Arabidopsis thaliana APUM5 Pumilio homolog 5

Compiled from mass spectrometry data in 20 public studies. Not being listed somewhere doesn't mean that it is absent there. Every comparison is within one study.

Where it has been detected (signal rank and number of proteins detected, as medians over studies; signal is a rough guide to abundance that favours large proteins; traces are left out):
seed	no. 1800 of 7800 (1 study)
dry seed	no. 1500 of 2800 (1 study)
root	no. 2300 of 5700 (6 studies, 1700 to 3100)
seedling	no. 2400 of 5800 (5 studies, 1800 to 4500)
leaf epidermis (Arabidopsis thaliana with Fusarium graminearum)	no. 2500 of 3600 (1 study)
shoot	no. 3800 of 6100 (2 studies, 3600 to 3900)

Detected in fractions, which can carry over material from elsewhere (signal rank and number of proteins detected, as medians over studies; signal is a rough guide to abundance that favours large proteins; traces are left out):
leaf, membranes	no. 130 of 1500 (1 study)
seed, monosomes	no. 1400 of 6300 (1 study)
seed, polysomes	no. 1400 of 5300 (1 study)

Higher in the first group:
leaves of 28-day-old Arabidopsis thaliana plants | pNHP1 line vs wild type | quantified only in pNHP1 (n=3)
leaves of 28-day-old Arabidopsis thaliana plants | pNHP2 line vs wild type | quantified only in pNHP2 (n=3)
seeds of Arabidopsis thaliana accession Cvi-0 | imbibed (48 h) vs after-ripened seeds, monosomal fraction | 3.3× (n=3)
Arabidopsis thaliana Col-0 plants | carbon starvation vs control with carbon | 1.6× (n=4)
Arabidopsis thaliana plants | carbon starvation vs control with carbon, in atg5 knockout | 1.8× (n=4)
Arabidopsis thaliana plants | nitrogen starvation vs control with nitrogen, in atg5 knockout | 2.1× (n=4)
Arabidopsis thaliana plants | nitrogen starvation vs control with nitrogen, in atg7 knockout | 1.7× (n=4); this study has 2 more such comparisons

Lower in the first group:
dry seeds of Arabidopsis thaliana | YFP-AFP2 overexpression vs Col-0 wild type | 3.1× (n=3)
whole seedlings of Arabidopsis thaliana Col-0 grown 3 days in the dark | 96 h white light vs 0 h (etiolated) | 1.6× (n=3)

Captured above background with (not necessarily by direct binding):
anti-GFP pull-downs from leaves of adult Arabidopsis thaliana plants inoculated with Pseudomonas syringae pv. tomato DC3000 hrcC- | YFP-RH3 pull-down vs untransformed control, Pst DC3000 hrcC- inoculated | quantified only in RH3 hrcC- (n=3)
click-enriched newly synthesized proteins from Arabidopsis thaliana seedlings | AHA-labelled click enrichment vs no-AHA control | 2.5× (n=4)

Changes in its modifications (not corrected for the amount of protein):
S177 and/or S178 phosphorylation (Q9LJX4): Arabidopsis thaliana suspension cell cultures | phosphate vs phosphate-starved | 3.7× lower (n=4)
S177 and/or S178 phosphorylation (Q9LJX4): Arabidopsis thaliana suspension cell cultures | phosphite vs phosphate-starved | 6.7× lower (n=3)